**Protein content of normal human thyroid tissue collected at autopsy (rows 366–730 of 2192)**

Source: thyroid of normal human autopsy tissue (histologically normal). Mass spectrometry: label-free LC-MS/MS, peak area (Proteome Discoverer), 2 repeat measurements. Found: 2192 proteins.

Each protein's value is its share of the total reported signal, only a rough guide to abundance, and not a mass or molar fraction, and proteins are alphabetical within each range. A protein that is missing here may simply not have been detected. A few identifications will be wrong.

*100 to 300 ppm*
Palmitoyl-protein thioesterase ABHD10, mitochondrial (ABHD10) [Q9NUJ1]
3-ketoacyl-CoA thiolase, mitochondrial (ACAA2) [P42765]
Isobutyryl-CoA dehydrogenase, mitochondrial (ACAD8) [Q9UKU7]
Medium-chain specific acyl-CoA dehydrogenase, mitochondrial (ACADM) [P11310]
Cytoplasmic aconitate hydratase (ACO1) [P21399]
Medium-chain acyl-CoA ligase ACSF2, mitochondrial (ACSF2) [Q96CM8]
Alpha-actinin-2 (ACTN2) [P35609]
Alpha-actinin-3 (ACTN3) [Q08043]
Actin-related protein 3 (ACTR3) [P61158]
Alcohol dehydrogenase class-3 (ADH5) [P11766]
Mitochondrial inner membrane m-AAA protease component AFG3L2 (AFG3L2) [Q9Y4W6]
Angiotensinogen (AGT) [P01019]
Apoptosis-inducing factor 1, mitochondrial (AIFM1) [O95831]
Adenylate kinase isoenzyme 1 (AK1) [P00568]
Aldo-keto reductase family 1 member B15 (AKR1B15) [C9JRZ8]
Aflatoxin B1 aldehyde reductase member 2 (AKR7A2) [O43488]
Delta-1-pyrroline-5-carboxylate dehydrogenase, mitochondrial (ALDH4A1) [P30038]
Succinate-semialdehyde dehydrogenase, mitochondrial (ALDH5A1) [P51649]
Methylmalonate-semialdehyde/malonate-semialdehyde dehydrogenase [acylating], mitochondrial (ALDH6A1) [Q02252]
Alpha-aminoadipic semialdehyde dehydrogenase (ALDH7A1) [P49419]
Protein AMBP (AMBP) [P02760]
Annexin A4 (ANXA4) [P09525]
Apolipoprotein D (APOD) [P05090]
Apolipoprotein E (APOE) [P02649]
ADP-ribosylation factor 4 (ARF4) [P18085]
ADP-ribosylation factor 5 (ARF5) [P84085]
Rho GTPase-activating protein 1 (ARHGAP1) [Q07960]
Rho GDP-dissociation inhibitor 1 (ARHGDIA) [P52565]
Rho GDP-dissociation inhibitor 2 (ARHGDIB) [P52566]
PRA1 family protein 3 (ARL6IP5) [O75915]
Actin-related protein 2/3 complex subunit 4 (ARPC4) [P59998]
Asporin (ASPN) [Q9BXN1]
Potassium-transporting ATPase alpha chain 2 (ATP12A) [P54707]
Sodium/potassium-transporting ATPase subunit alpha-2 (ATP1A2) [P50993]
Potassium-transporting ATPase alpha chain 1 (ATP4A) [P20648]
ATP synthase F(1) complex subunit epsilon, mitochondrial (ATP5F1E) [P56381]
ATP synthase F(0) complex subunit k, mitochondrial (ATP5MK) [Q96IX5]
ATP synthase peripheral stalk subunit b, mitochondrial (ATP5PB) [P24539]
ATP synthase peripheral stalk subunit F6, mitochondrial (ATP5PF) [P18859]
Beta-1,4-galactosyltransferase 1 (B4GALT1) [P15291]
2-oxoisovalerate dehydrogenase subunit alpha, mitochondrial (BCKDHA) [P12694]
D-beta-hydroxybutyrate dehydrogenase, mitochondrial (BDH1) [Q02338]
Dehydrogenase/reductase SDR family member 6 (BDH2) [Q9BUT1]
Biotinidase (BTD) [P43251]
Complement component C9 (C9) [P02748]
Adenylyl cyclase-associated protein 1 (CAP1) [Q01518]
Adenylyl cyclase-associated protein 2 (CAP2) [P40123]
Macrophage-capping protein (CAPG) [P40121]
Calpain-1 catalytic subunit (CAPN1) [P07384]
Calpain small subunit 1 (CAPNS1) [P04632]
Calpain small subunit 2 (CAPNS2) [Q96L46]
F-actin-capping protein subunit alpha-1 (CAPZA1) [P52907]
F-actin-capping protein subunit alpha-2 (CAPZA2) [P47755]
Caveolin-1 (CAV1) [Q03135]
Caveolae-associated protein 2 (CAVIN2) [O95810]
T-complex protein 1 subunit beta (CCT2) [P78371]
T-complex protein 1 subunit gamma (CCT3) [P49368]
T-complex protein 1 subunit theta (CCT8) [P50990]
CD9 antigen (CD9) [P21926]
Cell division control protein 42 homolog (CDC42) [P60953]
Cadherin-16 (CDH16) [O75309]
Complement factor B (CFB) [P00751]
Complement factor H (CFH) [P08603]
Cofilin-1 (CFL1) [P23528]
Cytoskeleton-associated protein 4 (CKAP4) [Q07065]
Chloride intracellular channel protein 1 (CLIC1) [O00299]
Clathrin heavy chain 2 (CLTCL1) [P53675]
Protein canopy homolog 2 (CNPY2) [Q9Y2B0]
Collagen alpha-1(XVIII) chain (COL18A1) [P39060]
Coactosin-like protein (COTL1) [Q14019]
Cytochrome c oxidase subunit 6A1, mitochondrial (COX6A1) [P12074]
Cytochrome c oxidase subunit 7C, mitochondrial (COX7C) [P15954]
Cleavage and polyadenylation specificity factor subunit 1 (CPSF1) [Q10570]
Cellular retinoic acid-binding protein 1 (CRABP1) [P29762]
Rootletin (CROCC) [Q5TZA2]
Quinone oxidoreductase (CRYZ) [Q08257]
Cystatin-C (CST3) [P01034]
Cystatin-B (CSTB) [P04080]
NADH-cytochrome b5 reductase 3 (CYB5R3) [P00387]
L-xylulose reductase (DCXR) [Q7Z4W1]
Spliceosome RNA helicase DDX39B (DDX39B) [Q13838]
Dehydrogenase/reductase SDR family member 7 (DHRS7) [Q9Y394]
Dynein light chain 1, cytoplasmic (DYNLL1) [P63167]
Dynein light chain 2, cytoplasmic (DYNLL2) [Q96FJ2]
Elongation factor 1-gamma (EEF1G) [P26641]
EH domain-containing protein 4 (EHD4) [Q9H223]
Eukaryotic initiation factor 4A-I (EIF4A1) [P60842]
Eukaryotic initiation factor 4A-II (EIF4A2) [Q14240]
Eukaryotic translation initiation factor 5A-1 (EIF5A) [P63241]
Epithelial cell adhesion molecule (EPCAM) [P16422]
Epoxide hydrolase 1 (EPHX1) [P07099]
S-formylglutathione hydrolase (ESD) [P10768]
Coagulation factor XIII A chain (F13A1) [P00488]
Coagulation factor IX (F9) [P00740]
Oxaloacetate tautomerase FAHD1, mitochondrial (FAHD1) [Q6P587]
Oxaloacetate tautomerase FAHD2A, mitochondrial (FAHD2A) [Q96GK7]
Filamin-B (FLNB) [O75369]
Far upstream element-binding protein 1 (FUBP1) [Q96AE4]
Glycine amidinotransferase, mitochondrial (GATM) [P50440]
Rab GDP dissociation inhibitor beta (GDI2) [P50395]
Guanine nucleotide-binding protein G(i) subunit alpha-2 (GNAI2) [P04899]
Guanine nucleotide-binding protein G(I)/G(S)/G(T) subunit beta-1 (GNB1) [P62873]
Guanine nucleotide-binding protein G(I)/G(S)/G(T) subunit beta-2 (GNB2) [P62879]
Guanine nucleotide-binding protein subunit beta-4 (GNB4) [Q9HAV0]
Guanine nucleotide-binding protein G(I)/G(S)/G(O) subunit gamma-12 (GNG12) [Q9UBI6]
Glycerol-3-phosphate dehydrogenase 1-like protein (GPD1L) [Q8N335]
Glutathione peroxidase 1 (GPX1) [P07203]
Glyoxylate reductase/hydroxypyruvate reductase (GRHPR) [Q9UBQ7]
Glutathione S-transferase kappa 1 (GSTK1) [Q9Y2Q3]
Glutathione S-transferase Mu 3 (GSTM3) [P21266]
Glutathione S-transferase omega-1 (GSTO1) [P78417]
Hydroxyacyl-coenzyme A dehydrogenase, mitochondrial (HADH) [Q16836]
Heme-binding protein 2 (HEBP2) [Q9Y5Z4]
Adenosine 5'-monophosphoramidase HINT2 (HINT2) [Q9BX68]
Hexokinase-1 (HK1) [P19367]
High mobility group protein B2 (HMGB2) [P26583]
Hydroxymethylglutaryl-CoA lyase, mitochondrial (HMGCL) [P35914]
Heterogeneous nuclear ribonucleoprotein A1 (HNRNPA1) [P09651]
Heterogeneous nuclear ribonucleoprotein A/B (HNRNPAB) [Q99729]
Heterogeneous nuclear ribonucleoprotein D-like (HNRNPDL) [O14979]
Heterogeneous nuclear ribonucleoprotein F (HNRNPF) [P52597]
Heterogeneous nuclear ribonucleoprotein H (HNRNPH1) [P31943]
Heterogeneous nuclear ribonucleoprotein H2 (HNRNPH2) [P55795]
Heterogeneous nuclear ribonucleoprotein L (HNRNPL) [P14866]
Heterogeneous nuclear ribonucleoprotein M (HNRNPM) [P52272]
Heterogeneous nuclear ribonucleoprotein R (HNRNPR) [O43390]
Heterogeneous nuclear ribonucleoprotein U (HNRNPU) [Q00839]
Heterochromatin protein 1-binding protein 3 (HP1BP3) [Q5SSJ5]
Very-long-chain 3-oxoacyl-CoA reductase (HSD17B12) [Q53GQ0]
Peroxisomal multifunctional enzyme type 2 (HSD17B4) [P51659]
(3R)-3-hydroxyacyl-CoA dehydrogenase (HSD17B8) [Q92506]
Putative heat shock protein HSP 90-alpha A5 (HSP90AA5P) [Q58FG0]
Putative heat shock protein HSP 90-beta 4 (HSP90AB4P) [Q58FF6]
Hypoxia up-regulated protein 1 (HYOU1) [Q9Y4L1]
Isocitrate dehydrogenase [NAD] subunit alpha, mitochondrial (IDH3A) [P50213]
Immunoglobulin heavy variable 1-3 (IGHV1-3) [A0A0C4DH29]
Immunoglobulin heavy variable 3-74 (IGHV3-74) [A0A0B4J1X5]
Immunoglobulin kappa variable 3-20 (IGKV3-20) [P01619]
Immunoglobulin kappa variable 3D-11 (IGKV3D-11) [A0A0A0MRZ8]
Interleukin enhancer-binding factor 2 (ILF2) [Q12905]
Ras GTPase-activating-like protein IQGAP1 (IQGAP1) [P46940]
Immunoglobulin superfamily containing leucine-rich repeat protein (ISLR) [O14498]
Isochorismatase domain-containing protein 2 (ISOC2) [Q96AB3]
Integrin beta-1 (ITGB1) [P05556]
Inter-alpha-trypsin inhibitor heavy chain H2 (ITIH2) [P19823]
Inter-alpha-trypsin inhibitor heavy chain H4 (ITIH4) [Q14624]
Isovaleryl-CoA dehydrogenase, mitochondrial (IVD) [P26440]
Keratin, type I cytoskeletal 13 (KRT13) [P13646]
Keratin, type I cytoskeletal 19 (KRT19) [P08727]
Keratin, type I cuticular Ha5 (KRT35) [Q92764]
Keratin, type I cuticular Ha6 (KRT36) [O76013]
Keratin, type I cuticular Ha8 (KRT38) [O76015]
Neutrophil gelatinase-associated lipocalin (LCN2) [P80188]
Plastin-2 (LCP1) [P13796]
Legumain (LGMN) [Q99538]
Lamin-B1 (LMNB1) [P20700]
Lamin-B2 (LMNB2) [Q03252]
Leucine-rich PPR motif-containing protein, mitochondrial (LRPPRC) [P42704]
Leucine-rich repeat-containing protein 59 (LRRC59) [Q96AG4]
Core histone macro-H2A.1 (MACROH2A1) [O75367]
Amine oxidase [flavin-containing] B (MAOB) [P27338]
Microsomal glutathione S-transferase 1 (MGST1) [P10620]
Glutathione S-transferase 3, mitochondrial (MGST3) [O14880]
Mitochondrial carrier homolog 2 (MTCH2) [Q9Y6C9]
Myotrophin (MTPN) [P58546]
Metaxin-2 (MTX2) [O75431]
Myosin-1 (MYH1) [P12882]
Myosin-10 (MYH10) [P35580]
Myosin-11 (MYH11) [P35749]
Myosin-13 (MYH13) [Q9UKX3]
Myosin-14 (MYH14) [Q7Z406]
Putative uncharacterized protein MYH16 (MYH16) [Q9H6N6]
Myosin-2 (MYH2) [Q9UKX2]
Myosin-3 (MYH3) [P11055]
Myosin-4 (MYH4) [Q9Y623]
Myosin-8 (MYH8) [P13535]
Myosin regulatory light chain 12A (MYL12A) [P19105]
Myosin regulatory light polypeptide 9 (MYL9) [P24844]
Marginal zone B- and B1-cell-specific protein (MZB1) [Q8WU39]
Nascent polypeptide-associated complex subunit alpha, muscle-specific form (NACA) [E9PAV3]
NAD(P)H-hydrate epimerase (NAXE) [Q8NCW5]
Nucleolin (NCL) [P19338]
NADH-ubiquinone oxidoreductase 75 kDa subunit, mitochondrial (NDUFS1) [P28331]
Protein NipSnap homolog 1 (NIPSNAP1) [Q9BPW8]
NPC intracellular cholesterol transporter 2 (NPC2) [P61916]
2-oxoglutarate dehydrogenase-like, mitochondrial (OGDHL) [Q9ULD0]
Alpha-1-acid glycoprotein 2 (ORM2) [P19652]
Propionyl-CoA carboxylase beta chain, mitochondrial (PCCB) [P05166]
Phosphoenolpyruvate carboxykinase, cytosolic [GTP] (PCK1) [P35558]
Pyridoxal kinase (PDXK) [O00764]
Phosphoglycerate mutase 1 (PGAM1) [P18669]
6-phosphogluconolactonase (PGLS) [O95336]
Plasminogen (PLG) [P00747]
Plastin-3 (PLS3) [P13797]
Plasmalemma vesicle-associated protein (PLVAP) [Q9BX97]
Inorganic pyrophosphatase (PPA1) [Q15181]
Serine/threonine-protein phosphatase 2A 65 kDa regulatory subunit A alpha isoform (PPP2R1A) [P30153]
Pre-mRNA-processing-splicing factor 8 (PRPF8) [Q6P2Q9]
Serine protease 1 (PRSS1) [P07477]
Prostasin (PRSS8) [Q16651]
Proteasome subunit alpha type-7 (PSMA7) [O14818]
Proteasome subunit alpha-type 8 (PSMA8) [Q8TAA3]
Proteasome subunit beta type-1 (PSMB1) [P20618]
Ras-related protein Rab-10 (RAB10) [P61026]
Ras-related protein Rab-11B (RAB11B) [Q15907]
Ras-related protein Rab-15 (RAB15) [P59190]
Ras-related protein Rab-1A (RAB1A) [P62820]
Ras-related protein Rab-1B (RAB1B) [Q9H0U4]
Ras-related protein Rab-2A (RAB2A) [P61019]
Ras-related protein Rab-2B (RAB2B) [Q8WUD1]
Ras-related protein Rab-35 (RAB35) [Q15286]
Ras-related protein Rab-7a (RAB7A) [P51149]
Ras-related C3 botulinum toxin substrate 2 (RAC2) [P15153]
Ras-related C3 botulinum toxin substrate 3 (RAC3) [P60763]
Ras-related protein Rap-1A (RAP1A) [P62834]
Ras-related protein Rap-1b (RAP1B) [P61224]
Ras-related protein Rap-1b-like protein (RAP1BL) [A6NIZ1]
Transforming protein RhoA (RHOA) [P61586]
Rho-related GTP-binding protein RhoC (RHOC) [P08134]
Rho-related GTP-binding protein RhoG (RHOG) [P84095]
Rho-related GTP-binding protein RhoQ (RHOQ) [P17081]
Ribonuclease T2 (RNASET2) [O00584]
Ribonuclease inhibitor (RNH1) [P13489]
Large ribosomal subunit protein eL13 (RPL13) [P26373]
Large ribosomal subunit protein eL18 (RPL18) [Q07020]
Large ribosomal subunit protein eL22 (RPL22) [P35268]
Large ribosomal subunit protein eL27 (RPL27) [P61353]
Large ribosomal subunit protein eL31 (RPL31) [P62899]
Large ribosomal subunit protein eL36 (RPL36) [Q9Y3U8]
Large ribosomal subunit protein eL6 (RPL6) [Q02878]
Large ribosomal subunit protein uL30 (RPL7) [P18124]
Large ribosomal subunit protein eL8 (RPL7A) [P62424]
Dolichyl-diphosphooligosaccharide--protein glycosyltransferase subunit 2 (RPN2) [P04844]
Small ribosomal subunit protein eS10 (RPS10) [P46783]
Small ribosomal subunit protein eS12 (RPS12) [P25398]
Small ribosomal subunit protein uS15 (RPS13) [P62277]
Small ribosomal subunit protein uS11 (RPS14) [P62263]
Small ribosomal subunit protein uS8 (RPS15A) [P62244]
Small ribosomal subunit protein uS9 (RPS16) [P62249]
Small ribosomal subunit protein uS13 (RPS18) [P62269]
Small ribosomal subunit protein eS19 (RPS19) [P39019]
Small ribosomal subunit protein uS10 (RPS20) [P60866]
Small ribosomal subunit protein eS21 (RPS21) [P63220]
Small ribosomal subunit protein uS12 (RPS23) [P62266]
Small ribosomal subunit protein eS26 (RPS26) [P62854]
Ubiquitin-ribosomal protein eS31 fusion protein (RPS27A) [P62979]
Small ribosomal subunit protein eS1 (RPS3A) [P61247]
Small ribosomal subunit protein eS6 (RPS6) [P62753]
Small ribosomal subunit protein eS7 (RPS7) [P62081]
Small ribosomal subunit protein uS4 (RPS9) [P46781]
Protein S100-A11 (S100A11) [P31949]
Protein S100-A4 (S100A4) [P26447]
Small COPII coat GTPase SAR1A (SAR1A) [Q9NR31]
Small COPII coat GTPase SAR1B (SAR1B) [Q9Y6B6]
Serine--tRNA ligase, cytoplasmic (SARS1) [P49591]
Succinate dehydrogenase [ubiquinone] iron-sulfur subunit, mitochondrial (SDHB) [P21912]
Protein transport protein Sec23A (SEC23A) [Q15436]
Protein transport protein Sec61 subunit alpha isoform 1 (SEC61A1) [P61619]
Septin-14 (SEPTIN14) [Q6ZU15]
Septin-2 (SEPTIN2) [Q15019]
Alpha-1-antichymotrypsin (SERPINA3) [P01011]
Plasma protease C1 inhibitor (SERPING1) [P05155]
Splicing factor, proline- and glutamine-rich (SFPQ) [P23246]
Serine hydroxymethyltransferase, mitochondrial (SHMT2) [P34897]
Tricarboxylate transport protein, mitochondrial (SLC25A1) [P53007]
Mitochondrial 2-oxoglutarate/malate carrier protein (SLC25A11) [Q02978]
Electrogenic aspartate/glutamate antiporter SLC25A12, mitochondrial (SLC25A12) [O75746]
Electrogenic aspartate/glutamate antiporter SLC25A13, mitochondrial (SLC25A13) [Q9UJS0]
Choline transporter-like protein 2 (SLC44A2) [Q8IWA5]
Band 3 anion transport protein (SLC4A1) [P02730]
SRA stem-loop-interacting RNA-binding protein, mitochondrial (SLIRP) [Q9GZT3]
Spectrin beta chain, non-erythrocytic 1 (SPTBN1) [Q01082]
Signal recognition particle 9 kDa protein (SRP9) [P49458]
Hsc70-interacting protein (ST13) [P50502]
Stress-induced-phosphoprotein 1 (STIP1) [P31948]
Succinate--CoA ligase [ADP-forming] subunit beta, mitochondrial (SUCLA2) [Q9P2R7]
Small ubiquitin-related modifier 2 (SUMO2) [P61956]
Small ubiquitin-related modifier 3 (SUMO3) [P55854]
Sushi domain-containing protein 2 (SUSD2) [Q9UGT4]
Talin-1 (TLN1) [Q9Y490]
Transmembrane protease serine 13 (TMPRSS13) [Q9BYE2]
Nucleoprotein TPR (TPR) [P12270]
Translationally-controlled tumor protein (TPT1) [P13693]
Ubiquitin-conjugating enzyme E2 N (UBE2N) [P61088]
E3 ubiquitin-protein ligase UBR4 (UBR4) [Q5T4S7]
Cytochrome b-c1 complex subunit 8 (UQCRQ) [O14949]
Vesicle-associated membrane protein 2 (VAMP2) [P63027]
Vesicle-associated membrane protein-associated protein B/C (VAPB) [O95292]
Tryptophan--tRNA ligase, cytoplasmic (WARS1) [P23381]
Xaa-Pro aminopeptidase 3 (XPNPEP3) [Q9NQH7]
X-ray repair cross-complementing protein 5 (XRCC5) [P13010]

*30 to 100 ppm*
sn-1-specific diacylglycerol lipase ABHD11 (ABHD11) [Q8NFV4]
Afamin (AFM) [P43652]
GTP:AMP phosphotransferase AK3, mitochondrial (AK3) [Q9UIJ7]
Aldehyde dehydrogenase, dimeric NADP-preferring (ALDH3A1) [P30838]
Aldehyde dehydrogenase family 3 member A2 (ALDH3A2) [P51648]
Aldehyde dehydrogenase family 3 member B1 (ALDH3B1) [P43353]
Chitobiosyldiphosphodolichol beta-mannosyltransferase (ALG1) [Q9BT22]
Ankyrin-2 (ANK2) [Q01484]
Serum amyloid P-component (APCS) [P02743]
DNA repair nuclease/redox regulator APEX1 (APEX1) [P27695]
Apolipoprotein C-II (APOC2) [P02655]
Attractin (ATRN) [O75882]
2-oxoisovalerate dehydrogenase subunit beta, mitochondrial (BCKDHB) [P21953]
Calpain-2 catalytic subunit (CAPN2) [P17655]
Calpastatin (CAST) [P20810]
Catalase (CAT) [P04040]
T-complex protein 1 subunit epsilon (CCT5) [P48643]
MICOS complex subunit MIC19 (CHCHD3) [Q9NX63]
CDGSH iron-sulfur domain-containing protein 1 (CISD1) [Q9NZ45]
Coatomer subunit beta' (COPB2) [P35606]
D-glutamate cyclase, mitochondrial (DGLUCY) [Q7Z3D6]
ATP-dependent RNA helicase A (DHX9) [Q08211]
Deoxyuridine 5'-triphosphate nucleotidohydrolase, mitochondrial (DUT) [P33316]
Enoyl-CoA hydratase domain-containing protein 3, mitochondrial (ECHDC3) [Q96DC8]
EH domain-containing protein 2 (EHD2) [Q9NZN4]
Erlin-1 (ERLIN1) [O75477]
Glucosamine-6-phosphate deaminase 1 (GNPDA1) [P46926]
Glutathione S-transferase Mu 5 (GSTM5) [P46439]
Maleylacetoacetate isomerase (GSTZ1) [O43708]
Histone H1.5 (H1-5) [P16401]
3-hydroxyisobutyryl-CoA hydrolase, mitochondrial (HIBCH) [Q6NVY1]
Heterogeneous nuclear ribonucleoprotein L-like (HNRNPLL) [Q8WVV9]
Hydroxysteroid dehydrogenase-like protein 2 (HSDL2) [Q6YN16]
Isocitrate dehydrogenase [NAD] subunit gamma, mitochondrial (IDH3G) [P51553]
Immunoglobulin heavy variable 3-7 (IGHV3-7) [P01780]
Immunoglobulin kappa variable 3-15 (IGKV3-15) [P01624]
Keratin, type I cytoskeletal 10 (KRT10) [P13645]
Keratin, type I cytoskeletal 14 (KRT14) [P02533]
Keratin, type I cytoskeletal 15 (KRT15) [P19012]
Keratin, type I cytoskeletal 16 (KRT16) [P08779]
Keratin, type I cytoskeletal 17 (KRT17) [Q04695]
Lysosome-associated membrane glycoprotein 1 (LAMP1) [P11279]
Ragulator complex protein LAMTOR3 (LAMTOR3) [Q9UHA4]
Methylcrotonoyl-CoA carboxylase beta chain, mitochondrial (MCCC2) [Q9HCC0]
Large ribosomal subunit protein bL12m (MRPL12) [P52815]
Unconventional myosin-Ic (MYO1C) [O00159]
NADH dehydrogenase [ubiquinone] iron-sulfur protein 3, mitochondrial (NDUFS3) [O75489]
Nuclear transport factor 2 (NUTF2) [P61970]
OCIA domain-containing protein 2 (OCIAD2) [Q56VL3]
6-phosphogluconate dehydrogenase, decarboxylating (PGD) [P52209]
Plastin-1 (PLS1) [Q14651]
Ras-related protein Rab-8B (RAB8B) [Q92930]
Aminopeptidase B (RNPEP) [Q9H4A4]
Large ribosomal subunit protein eL15 (RPL15) [P61313]
Large ribosomal subunit protein uL22 (RPL17) [P18621]
Large ribosomal subunit protein eL19 (RPL19) [P84098]
Large ribosomal subunit protein eL24 (RPL24) [P83731]
Large ribosomal subunit protein eL38 (RPL38) [P63173]
Large ribosomal subunit protein uL4 (RPL4) [P36578]
Large ribosomal subunit protein uL18 (RPL5) [P46777]
Small ribosomal subunit protein uS17 (RPS11) [P62280]
Small ribosomal subunit protein uS5 (RPS2) [P15880]
Reticulon-4 receptor-like 2 (RTN4RL2) [Q86UN3]
Retinoid-inducible serine carboxypeptidase (SCPEP1) [Q9HB40]
Septin-7 (SEPTIN7) [Q16181]
Serpin B6 (SERPINB6) [P35237]
Solute carrier family 2, facilitated glucose transporter member 1 (SLC2A1) [P11166]
Sortilin (SORT1) [Q99523]
Sepiapterin reductase (SPR) [P35270]
Syntaxin-12 (STX12) [Q86Y82]
Inactive C-alpha-formylglycine-generating enzyme 2 (SUMF2) [Q8NBJ7]
Transgelin-2 (TAGLN2) [P37802]
Troponin T, fast skeletal muscle (TNNT3) [P45378]
Ubiquitin-fold modifier 1 (UFM1) [P61960]